## Proteome of an oxaborole-resistant Klebsiella pneumoniae mutant compared with its parent strain

A spontaneous oxaborole-resistant mutant of Klebsiella pneumoniae DSM30104 was compared with the wild-type parent after growth in LB broth to early stationary phase. Antibacterial oxaboroles typically target leucyl-tRNA synthetase, so resistance can arise from changes in the target or in drug uptake, efflux or metabolism.

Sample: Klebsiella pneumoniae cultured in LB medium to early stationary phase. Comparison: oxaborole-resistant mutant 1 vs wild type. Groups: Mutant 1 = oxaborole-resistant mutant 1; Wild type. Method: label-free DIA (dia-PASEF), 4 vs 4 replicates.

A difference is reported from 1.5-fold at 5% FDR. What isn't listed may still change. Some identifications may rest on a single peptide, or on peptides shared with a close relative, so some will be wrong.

Of 2504 proteins compared, 11 were higher and 5 lower in “Mutant 1” than in “Wild type”.

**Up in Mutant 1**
Oxygen-insensitive NADPH nitroreductase (KPHS_17580) [A0A0H3GQT9]: 2.4-fold, 4/4 agree; Iron-regulated membrane protein (KPHS_39970) [A0A0H3GRW5]: 2.3-fold, 3/3 agree; Glutathione S-transferase (KPHS_50220) [A0A0H3GUF4]: 2.3-fold, 4/4 agree; Transketolase domain protein (KPHS_14340) [A0A0H3GPN6]: 2.2-fold, 4/4 agree; Aromatic amino acid transport protein AroP (KPHS_08350) [A0A0H3GJD2]: 2.1-fold, 4/4 agree; DNA-binding transcriptional regulator MelR (KPHS_03470) [A0A0H3GH30]: 2.1-fold, 4/4 agree; ATP-binding component of a transport system (KPHS_08620) [A0A0H3GID1]: 1.8-fold, 4/4 agree; N-acetyl-gamma-glutamyl-phosphate reductase (argC) [A0A0H3GH05]: 1.8-fold, 4/4 agree; DUF1198 domain-containing protein (KPHS_52390) [A0A0H3GYZ2]: 1.6-fold, 4/4 agree; diguanylate cyclase (KPHS_20520) [A0A0H3GLM7]: 1.5-fold, 4/4 agree; DNA-binding protein Fis (fis) [A0A0H3GTW9]: 1.5-fold, 4/4 agree.

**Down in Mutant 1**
Carbonic anhydrase (KPHS_08610) [A0A0H3GRW3]: 16-fold, 2/2 agree; Esterase YqiA (KPHS_45720) [A0A0H3GTE8]: 3.8-fold, 4/4 agree; DUF2511 domain-containing protein (KPHS_33730) [A0A0H3GVE3]: 2.1-fold, 4/4 agree; Exodeoxyribonuclease X (KPHS_33770) [A0A0H3GQ46]: 1.8-fold, 4/4 agree; Peptidoglycan-associated lipoprotein (pal) [A0A0H3GQC1]: 1.6-fold, 4/4 agree.

The strongest change is a carbonic anhydrase (KPHS_08610), which drops about 16-fold; most other changes, such as the rise in a nitroreductase and a glutathione S-transferase, are below 2.5-fold. The mutant was isolated independently, so some differences may reflect unrelated secondary mutations.